Klf16 Krueppel-like factor 16, Mus musculus

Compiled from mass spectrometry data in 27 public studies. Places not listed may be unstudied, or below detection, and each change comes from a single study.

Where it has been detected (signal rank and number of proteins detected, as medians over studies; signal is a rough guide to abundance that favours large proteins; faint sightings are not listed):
- embryonic stem cells  no. 2900 of 6100 (3 studies, 820 to 3400)
- lung adenocarcinoma cells  no. 3500 of 5500 (1 study)
- microglia  no. 4100 of 7000 (1 study)
- embryonic fibroblasts  no. 4000 of 6600 (6 studies, 3300 to 5400)
- cytotoxic T cells  no. 4300 of 6600 (1 study)
- bone marrow inflammatory monocytes  no. 4600 of 6700 (1 study)

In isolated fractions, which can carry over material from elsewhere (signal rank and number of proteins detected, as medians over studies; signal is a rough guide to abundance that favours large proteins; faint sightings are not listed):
- embryonic stem cells, nucleus  no. 1500 of 6700 (1 study)

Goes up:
- LPS + IL-4 stimulation vs naive — primary B cells from mouse lymph nodes, activated in culture — 3.1-fold (n=3)
- LPS and IL-4 (24 h) vs naive — CD19+ B cells sorted from lymph nodes of adult C57BL/6 mice — 2.3-fold (n=3)
- anti-IgM + anti-CD40 (40 h) vs naive — B cells purified from lymph nodes of adult C57BL/6 mice — 1.5-fold (n=3)
- CD3/CD28 activation for 24 h vs non-stimulated, empty vector — primary CD4+ T cells from mice transduced with an empty vector — 1.6-fold (n=4)
- CD3/CD28 activation for 48 h vs non-stimulated, empty vector — primary CD4+ T cells from mice transduced with an empty vector — 1.8-fold (n=4)
- PD184352 (2 uM) vs no inhibitor, both GP33-stimulated for 24 h — CD8 T cells sorted from lymph nodes of P14 TCR-transgenic mice after in vitro peptide stimulation — 3-fold (n=3)
- late G1 (high phospho-Rb) vs G0/early G1 (low phospho-Rb) — activated OT-1 CD8 T cells expanded in culture from mouse lymph nodes, fixed and sorted by cell cycle phase — 1.6-fold (n=3)
- CD3/CD28 stimulation for 48 h vs not stimulated, Foxk1 knockout — CD8+ T cells from wild-type mice — 2.6-fold (n=4)
- DSS colitis day 80 vs healthy — decellularized extracellular matrix of colon from mice — 5.4-fold (n=5)
- day 3 vs day 0 of reprogramming, wild-type — mouse embryonic fibroblasts and early iPSC colonies during reprogramming with Yamanaka factors — 1.6-fold (n=3)
- epiblast-like cells (48 h differentiation) vs naive embryonic stem cells, both wild type — epiblast-like cells differentiated for 48 h from mouse J1 embryonic stem cells vs naive mouse J1 embryonic stem cells cultured in 2i/LIF — 2.1-fold (n=3)
- LPS (6 h) vs untreated, in MARCKS knockout cells — immortalized mouse macrophages with CRISPR MARCKS knockout — 4.2-fold (n=3)
- LPS (24 h) vs untreated, in MARCKS knockout cells — immortalized mouse macrophages with CRISPR MARCKS knockout — 6.5-fold (n=3)

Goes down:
- activated vs naive — primary B cells from mouse lymph nodes — 3-fold (n=3)
- cycloheximide vs none, during 4.5 h anti-CD3 restimulation, wild type — in vitro activated cytotoxic T lymphocytes from mouse, maintained in IL-2 — 1.6-fold (n=4)
- cycloheximide vs none, during 4.5 h anti-CD3 restimulation, Usp30 knockout — in vitro activated cytotoxic T lymphocytes from mouse, maintained in IL-2 — 1.6-fold (n=4)

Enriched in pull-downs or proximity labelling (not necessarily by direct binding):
- BRD2 (anti-mAID) pull-down vs IgG control — anti-mAID pull-downs from nuclear extracts of mouse embryonic stem cells with endogenous BRD2-mAID-V5 — quantified only in BRD2 pull-down (n=3)

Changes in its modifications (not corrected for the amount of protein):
- S103 phosphorylation (P58334): JAK2 V617F vs wild-type JAK2, both untreated — mouse Ba/F3 pro-B cells expressing JAK2 — 3.4-fold lower (n=4)
- S113 phosphorylation (P58334): quizartinib (24 h) vs untreated — mouse Ba/F3 cells expressing FLT3-ITD with the insertion in the juxtamembrane domain — 2.7-fold lower (n=4)
- S113 phosphorylation (P58334): HBSS starvation (1 h) vs fed DMEM, in ULK1-re-expressing cells — ULK1/ULK2 double knockout mouse embryonic fibroblasts — 1.6-fold lower (n=5)
- S241 phosphorylation (P58334): 24 h of epiblast-like cell induction vs untreated — mouse embryonic stem cells (E14TG2a) differentiated towards epiblast-like cells — 7.3-fold higher (n=4)
- T51 phosphorylation (P58334): chronic insulin vs untreated, both insulin-stimulated — mouse 3T3-L1 adipocytes differentiated in culture — 1.5-fold higher (n=4)
- T51 phosphorylation (P58334): dexamethasone vs untreated, both unstimulated — mouse 3T3-L1 adipocytes differentiated in culture — 1.5-fold lower (n=4)
- T51 phosphorylation (P58334): JAK2 V617F vs wild-type JAK2, both untreated — mouse Ba/F3 pro-B cells expressing JAK2 — 2.7-fold higher (n=4)
- T51 phosphorylation (P58334): quizartinib (24 h) vs untreated — mouse Ba/F3 cells expressing FLT3-ITD with the insertion in the juxtamembrane domain — 3.1-fold lower (n=4)
- T55 phosphorylation (P58334): JAK2 V617F vs wild-type JAK2, both untreated — mouse Ba/F3 pro-B cells expressing JAK2 — 2.7-fold higher (n=4)